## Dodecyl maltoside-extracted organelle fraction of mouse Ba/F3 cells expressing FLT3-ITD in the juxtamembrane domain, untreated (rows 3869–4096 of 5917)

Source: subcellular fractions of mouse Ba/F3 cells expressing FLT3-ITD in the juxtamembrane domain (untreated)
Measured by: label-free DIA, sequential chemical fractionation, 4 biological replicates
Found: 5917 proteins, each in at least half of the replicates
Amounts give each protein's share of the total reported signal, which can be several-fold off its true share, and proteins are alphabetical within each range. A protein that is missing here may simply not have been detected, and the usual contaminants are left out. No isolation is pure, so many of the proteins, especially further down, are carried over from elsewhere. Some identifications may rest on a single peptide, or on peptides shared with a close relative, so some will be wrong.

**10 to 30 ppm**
4931428L18Rik
Aatf Protein AATF [known location: nucleus and nucleolus]
Abhd4 (Lyso)-N-acylphosphatidylethanolamine lipase
Aimp2 Aminoacyl tRNA synthase complex-interacting multifunctional protein 2 [known location: cytoplasm and cytosol]
Akap11
Ampd2 AMP deaminase 2
Ap1ar
Apeh Acylamino-acid-releasing enzyme [known location: cytoplasm]
Arel1 Apoptosis-resistant E3 ubiquitin protein ligase 1
Armh3 Armadillo-like helical domain-containing protein 3 [known location: Golgi and cytoplasm]
Atxn2 Ataxin-2 [known location: cytoplasm]
Bicd1 Protein bicaudal D homolog 1 [known location: Golgi]
Bloc1s2 Biogenesis of lysosome-related organelles complex 1 subunit 2 [known location: cytoplasm and cytoskeleton]
C2cd2 C2 domain-containing protein 2 [known location: membrane]
Cars
Casp7 Caspase-7 [known location: cytoplasm and cytosol]
Cbl E3 ubiquitin-protein ligase CBL [known location: cytoplasm and cell membrane]
Ccdc126 Coiled-coil domain-containing protein 126 [known location: secreted]
Chaf1a Chromatin assembly factor 1 subunit A [known location: nucleus]
Champ1 Chromosome alignment-maintaining phosphoprotein 1 [known location: nucleus and chromosome]
Coa6 Cytochrome c oxidase assembly factor 6 homolog [known location: mitochondrion]
Csgalnact1 Chondroitin sulfate N-acetylgalactosaminyltransferase 1 [known location: Golgi]
Cstf2t Cleavage stimulation factor subunit 2 tau variant [known location: nucleus]
Cxxc1 CXXC-type zinc finger protein 1 [known location: nucleus]
Ddhd2 Triacylglycerol hydrolase DDHD2 [known location: cytoplasm and cytosol]
Ddx54 ATP-dependent RNA helicase DDX54 [known location: nucleus and nucleolus]
Ddx55 ATP-dependent RNA helicase DDX55 [known location: nucleus and nucleoplasm]
Dhdds Dehydrodolichyl diphosphate synthase complex subunit Dhdds [known location: endoplasmic reticulum]
Dido1 Death-inducer obliterator 1 [known location: cytoplasm and nucleus]
Dlgap4 Disks large-associated protein 4 [known location: membrane]
Dnajc6 Auxilin [known location: cytoplasmic vesicle and clathrin-coated vesicle]
Egln1 Egl nine homolog 1 [known location: cytoplasm and nucleus]
Fdft1 Squalene synthase [known location: endoplasmic reticulum]
Fitm2 Acyl-coenzyme A diphosphatase FITM2 [known location: endoplasmic reticulum]
Flnc Filamin-C [known location: cytoplasm and membrane]
Gabpa GA-binding protein alpha chain [known location: nucleus]
Gapvd1 GTPase-activating protein and VPS9 domain-containing protein 1 [known location: membrane and endosome]
Gdi1 Rab GDP dissociation inhibitor alpha [known location: cytoplasm and Golgi]
Ghdc GH3 domain-containing protein [known location: endoplasmic reticulum and nucleus]
Gmppb Mannose-1-phosphate guanylyltransferase catalytic subunit beta [known location: cytoplasm]
Gng5 Guanine nucleotide-binding protein G(I)/G(S)/G(O) subunit gamma-5 [known location: cell membrane]
Gphn Gephyrin [known location: postsynaptic cell membrane and cell membrane]
Gramd1a Protein Aster-A [known location: endoplasmic reticulum and cell membrane]
Gtf3c4 General transcription factor 3C polypeptide 4 [known location: nucleus]
Hbs1l HBS1-like protein [known location: cytoplasm]
Hdac6 Protein deacetylase HDAC6 [known location: cytoplasm and cytoskeleton]
Heg1 Protein HEG homolog 1 [known location: cell membrane and cell junction]
Herc2 E3 ubiquitin-protein ligase HERC2 [known location: cytoplasm and cytoskeleton]
Hip1r Huntingtin-interacting protein 1-related protein [known location: cytoplasm and perinuclear region]
Hirip3 HIRA-interacting protein 3 [known location: nucleus]
Imp4 U3 small nucleolar ribonucleoprotein protein IMP4 [known location: nucleus and nucleolus]
Kif11 Kinesin-like protein KIF11 [known location: cytoplasm and cytoskeleton]
Klc4 Kinesin light chain 4 [known location: cytoplasm and cytoskeleton]
Lamc1 Laminin subunit gamma-1 [known location: secreted and extracellular space]
Larp7 La-related protein 7 [known location: nucleus and nucleoplasm]
Lgals9 Galectin-9 [known location: cytoplasm and nucleus]
Lrba Lipopolysaccharide-responsive and beige-like anchor protein [known location: cell membrane and endoplasmic reticulum]
Lrrc47 Leucine-rich repeat-containing protein 47
Map1lc3b Microtubule-associated protein 1 light chain 3 beta [known location: cytoplasmic vesicle and autophagosome membrane]
Mbnl3 Muscleblind-like protein 3 [known location: nucleus and cytoplasm]
Mc5r Melanocortin receptor 5 [known location: cell membrane]
Miga1 Mitoguardin 1 [known location: mitochondrion]
Mppe1 Metallophosphoesterase 1 [known location: endoplasmic reticulum]
Mpv17l2 Mpv17-like protein 2 [known location: membrane and mitochondrion]
Mta3 Metastasis-associated protein MTA3 [known location: nucleus and cytoplasm]
Mtnd2
Myl12a
Ncaph2 Condensin-2 complex subunit H2 [known location: nucleus]
Ngdn Neuroguidin [known location: nucleus and nucleolus]
Noc3l Nucleolar complex protein 3 homolog [known location: nucleus and nucleolus]
Nudt19 Acyl-coenzyme A diphosphatase NUDT19 [known location: peroxisome]
Nudt3 Diphosphoinositol polyphosphate phosphohydrolase 1 [known location: cytoplasm and nucleus]
Nup107 Nuclear pore complex protein Nup107 [known location: nucleus and nuclear pore complex]
Oas1a 2'-5'-oligoadenylate synthase 1A [known location: cytoplasm and mitochondrion]
Olr1 Oxidized low-density lipoprotein receptor 1 [known location: cell membrane and membrane raft]
Pafah2 Platelet-activating factor acetylhydrolase 2, cytoplasmic [known location: cytoplasm and membrane]
Paxbp1 PAX3- and PAX7-binding protein 1 [known location: nucleus]
Pclaf PCNA-associated factor [known location: nucleus and cytoplasm]
Phc2 Polyhomeotic-like protein 2 [known location: nucleus]
Pigq Phosphatidylinositol N-acetylglucosaminyltransferase subunit Q [known location: membrane]
Pik3c3 Phosphatidylinositol 3-kinase catalytic subunit type 3 [known location: midbody and late endosome]
Polr2i DNA-directed RNA polymerase II subunit RPB9 [known location: nucleus and nucleolus]
Polr2l DNA-directed RNA polymerases I, II, and III subunit RPABC5 [known location: nucleus and nucleolus]
Ppm1b Protein phosphatase 1B [known location: cytoplasm and cytosol]
Ppp2cb Serine/threonine-protein phosphatase 2A catalytic subunit beta isoform [known location: cytoplasm and nucleus]
Ppp2r5e Serine/threonine-protein phosphatase 2A 56 kDa regulatory subunit epsilon isoform [known location: cytoplasm]
Prelid1 PRELI domain-containing protein 1, mitochondrial [known location: mitochondrion]
Prkra Interferon-inducible double-stranded RNA-dependent protein kinase activator A [known location: cytoplasm and perinuclear region]
Prps2 Ribose-phosphate pyrophosphokinase 2
Pygb Glycogen phosphorylase, brain form
Rab43 Ras-related protein Rab-43 [known location: cytoplasmic vesicle and phagosome]
Rad50 DNA repair protein RAD50 [known location: nucleus and chromosome]
Rbm27 RNA-binding protein 27 [known location: cytoplasm and nucleus]
Rbm47 RNA-binding protein 47 [known location: nucleus and cytoplasm]
Rcsd1 CapZ-interacting protein
Rdh12 Retinol dehydrogenase 12
Rfk Riboflavin kinase [known location: cytoplasm]
Rheb GTP-binding protein Rheb [known location: endomembrane system and lysosome]
Rpe Ribulose-phosphate 3-epimerase
Rpp30 Ribonuclease P protein subunit p30 [known location: nucleus and nucleolus]
Rpp40 Ribonuclease P protein subunit p40 [known location: nucleus and nucleolus]
Rprd2 Regulation of nuclear pre-mRNA domain-containing protein 2
Rspry1 RING finger and SPRY domain-containing protein 1 [known location: secreted]
Scrn3 Secernin-3
Scyl2 SCY1-like protein 2 [known location: cytoplasmic vesicle and clathrin-coated vesicle]
Sfxn5 Sideroflexin-5 [known location: mitochondrion]
Slc20a2 Sodium-dependent phosphate transporter 2 [known location: cell membrane and apical cell membrane]
Slc25a44 Solute carrier family 25 member 44 [known location: mitochondrion]
Slc37a1 Glucose-6-phosphate exchanger SLC37A1 [known location: endoplasmic reticulum]
Smim7 Small integral membrane protein 7 [known location: membrane]
Snip1 Smad nuclear-interacting protein 1 [known location: nucleus]
Spag7 Sperm-associated antigen 7 [known location: nucleus]
Spast Spastin [known location: membrane and endoplasmic reticulum]
Sssca1
Supt16
Syap1 Synapse-associated protein 1 [known location: cytoplasm and perinuclear region]
Synrg Synergin gamma [known location: cytoplasm and cytosol]
Syt4 Synaptotagmin-4 [known location: cytoplasmic vesicle and secretory vesicle]
Taok2 Serine/threonine-protein kinase TAO2 [known location: cytoplasmic vesicle membrane and cytoplasm]
Tbcb Tubulin-folding cofactor B [known location: cytoplasm and cytoskeleton]
Thoc5 THO complex subunit 5 homolog [known location: nucleus and cytoplasm]
Tia1 Cytotoxic granule associated RNA binding protein TIA1 [known location: nucleus and cytoplasm]
Tm2d3 TM2 domain-containing protein 3 [known location: membrane]
Tmc6 Transmembrane channel-like protein 6 [known location: endoplasmic reticulum]
Tmem134 Transmembrane protein 134 [known location: membrane and cytoplasm]
Tmem135 Transmembrane protein 135 [known location: mitochondrion and peroxisome]
Tmem209 Transmembrane protein 209 [known location: membrane and nucleus]
Tmem87b Transmembrane protein 87B [known location: Golgi]
Tnfrsf14 Tumor necrosis factor receptor superfamily member 14 [known location: cell membrane]
Toe1 Target of EGR1 protein 1 [known location: nucleus and nucleolus]
Tor4a Torsin-4A [known location: membrane]
Trappc11 Trafficking protein particle complex subunit 11 [known location: Golgi]
Trim33 E3 ubiquitin-protein ligase TRIM33 [known location: nucleus]
Trmt5 tRNA (guanine(37)-N(1))-methyltransferase [known location: mitochondrion and nucleus]
Twnk Twinkle mtDNA helicase [known location: mitochondrion]
Tysnd1 Peroxisomal leader peptide-processing protease [known location: peroxisome]
Uhrf1bp1l
Upp1 Uridine phosphorylase 1
Usp16 Ubiquitin carboxyl-terminal hydrolase 16 [known location: nucleus and cytoplasm]
Usp48 Ubiquitin carboxyl-terminal hydrolase 48 [known location: cytoplasm and nucleus]
Utrn
Vipas39 Spermatogenesis-defective protein 39 homolog [known location: cytoplasm and cytoplasmic vesicle]
Virma Protein virilizer homolog [known location: nucleus and nucleoplasm]
Vps13d
Vps33a Vacuolar protein sorting-associated protein 33A [known location: cytoplasmic vesicle and late endosome membrane]
Xpr1
Yrdc Threonylcarbamoyl-AMP synthase [known location: cytoplasm and mitochondrion]

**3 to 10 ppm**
2310022A10Rik
Abcg1 ATP-binding cassette sub-family G member 1 [known location: endoplasmic reticulum and Golgi]
Abhd17a Alpha/beta hydrolase domain-containing protein 17A [known location: cell membrane and endosome membrane]
Adar Double-stranded RNA-specific adenosine deaminase [known location: cytoplasm and nucleus]
Arhgap17 Rho GTPase-activating protein 17 [known location: membrane and cytoplasm]
Atp4a Potassium-transporting ATPase alpha chain 1 [known location: apical cell membrane]
B3gnt7 UDP-GlcNAc:betaGal beta-1,3-N-acetylglucosaminyltransferase 7 [known location: Golgi]
Babam2 BRISC and BRCA1-A complex member 2 [known location: cytoplasm and nucleus]
Bace1 Beta-secretase 1 [known location: cell membrane and Golgi]
Borcs6 BLOC-1-related complex subunit 6 [known location: lysosome]
Casp8 Caspase-8 [known location: cytoplasm and nucleus]
Cd2bp2 CD2 antigen cytoplasmic tail-binding protein 2 [known location: cytoplasm and nucleus]
Clip1 CAP-Gly domain-containing linker protein 1 [known location: cytoplasm and cytoskeleton]
Commd4 COMM domain-containing protein 4 [known location: cytoplasm and nucleus]
Csnk1g3 Casein kinase I isoform gamma-3 [known location: cytoplasm]
Dcaf13 DDB1- and CUL4-associated factor 13 [known location: nucleus and nucleolus]
Dennd4c DENN domain-containing protein 4C [known location: cytoplasmic vesicle membrane and cell membrane]
Dgat1 Diacylglycerol O-acyltransferase 1 [known location: endoplasmic reticulum]
Dhx33 ATP-dependent RNA helicase DHX33 [known location: nucleus and nucleolus]
Eif2b3
Eif4ebp1 Eukaryotic translation initiation factor 4E-binding protein 1 [known location: cytoplasm and nucleus]
Fam76b Protein FAM76B [known location: nucleus]
Fibp Acidic fibroblast growth factor intracellular-binding protein [known location: nucleus and endomembrane system]
Helz2 3'-5' exoribonuclease HELZ2 [known location: cytoplasm]
Hspa14 Heat shock 70 kDa protein 14 [known location: cytoplasm and cytosol]
Ikbip Inhibitor of nuclear factor kappa-B kinase-interacting protein [known location: endoplasmic reticulum]
Ilk Scaffold protein ILK [known location: cell junction and focal adhesion]
Ints9 Integrator complex subunit 9 [known location: nucleus and cytoplasm]
Iqgap2 Ras GTPase-activating-like protein IQGAP2
Jup Junction plakoglobin [known location: cell junction and adherens junction]
Kcna3 Potassium voltage-gated channel subfamily A member 3 [known location: cell membrane]
Klc1 Kinesin light chain 1 [known location: cell projection and growth cone]
Limd2 LIM domain-containing protein 2 [known location: cytoplasm and nucleus]
Limk2 LIM domain kinase 2 [known location: cytoplasm and cytoskeleton]
Lrp5 Low-density lipoprotein receptor-related protein 5 [known location: membrane and endoplasmic reticulum]
Lysmd3 LysM and putative peptidoglycan-binding domain-containing protein 3 [known location: cell membrane and Golgi]
Map2k2 Dual specificity mitogen-activated protein kinase kinase 2 [known location: cytoplasm and membrane]
Mdp1 Magnesium-dependent phosphatase 1
Mical1 [F-actin]-monooxygenase MICAL1 [known location: cytoplasm and cytoskeleton]
Miga2 Mitoguardin 2 [known location: mitochondrion]
Myct1 Myc target protein 1 [known location: nucleus]
Nedd1 Protein NEDD1 [known location: cytoplasm and cytoskeleton]
Nek7 Serine/threonine-protein kinase Nek7 [known location: nucleus and cytoplasm]
Nelfa Negative elongation factor A [known location: nucleus]
Nipbl Nipped-B-like protein [known location: nucleus and chromosome]
Nudt6 Nucleoside diphosphate-linked moiety X motif 6 [known location: cytoplasm and nucleus]
Nup85 Nuclear pore complex protein Nup85 [known location: nucleus and nuclear pore complex]
Olfm4 Olfactomedin-4 [known location: secreted and extracellular space]
Optn Optineurin [known location: cytoplasm and perinuclear region]
Panx1 Pannexin-1 [known location: cell membrane and endoplasmic reticulum]
Pbdc1 Protein PBDC1
Pigl N-acetylglucosaminyl-phosphatidylinositol de-N-acetylase [known location: endoplasmic reticulum]
Pithd1 PITH domain-containing protein 1 [known location: cytoplasm]
Plekha5
Pnpla2 Patatin-like phospholipase domain-containing protein 2 [known location: lipid droplet and cell membrane]
Prpsap1 Phosphoribosyl pyrophosphate synthase-associated protein 1
Ptpn23 Tyrosine-protein phosphatase non-receptor type 23 [known location: nucleus and cytoplasm]
Qtrt2 Queuine tRNA-ribosyltransferase accessory subunit 2 [known location: cytoplasm and mitochondrion]
Rbmx2 RNA-binding motif protein, X-linked 2 [known location: nucleus]
Rexo4 RNA exonuclease 4 [known location: nucleus and nucleolus]
Rnf213 E3 ubiquitin-protein ligase RNF213 [known location: cytoplasm and cytosol]
Rnpepl1 Aminopeptidase RNPEPL1
Rps6ka1 Ribosomal protein S6 kinase alpha-1 [known location: nucleus and cytoplasm]
Sirt3 NAD-dependent protein deacetylase sirtuin-3 [known location: mitochondrion and cytoplasm]
Smad4 Mothers against decapentaplegic homolog 4 [known location: cytoplasm and nucleus]
Snx8 Sorting nexin-8 [known location: early endosome membrane]
Sptbn2
Tex10 Testis-expressed protein 10 [known location: nucleus and nucleolus]
Tiam1 Rho guanine nucleotide exchange factor TIAM1 [known location: cell junction and cell membrane]
Tk1 Thymidine kinase, cytosolic [known location: cytoplasm]
Togaram1 TOG array regulator of axonemal microtubules protein 1 [known location: cell projection and cilium]
Trir Telomerase RNA component interacting RNase
Ttll12 Tubulin--tyrosine ligase-like protein 12 [known location: cytoplasm and midbody]
Ube2s Ubiquitin-conjugating enzyme E2 S
Ube2t Ubiquitin-conjugating enzyme E2 T [known location: nucleus]
Unc13d Protein unc-13 homolog D [known location: cytoplasm and membrane]
Usp20 Ubiquitin carboxyl-terminal hydrolase 20 [known location: cytoplasm and endoplasmic reticulum]
Usp34 Ubiquitin carboxyl-terminal hydrolase 34
Usp47 Ubiquitin carboxyl-terminal hydrolase 47 [known location: cytoplasm]
Utp14a U3 small nucleolar RNA-associated protein 14 homolog A [known location: nucleus and nucleolus]
Zc3hc1 Zinc finger C3HC-type protein 1 [known location: nucleus]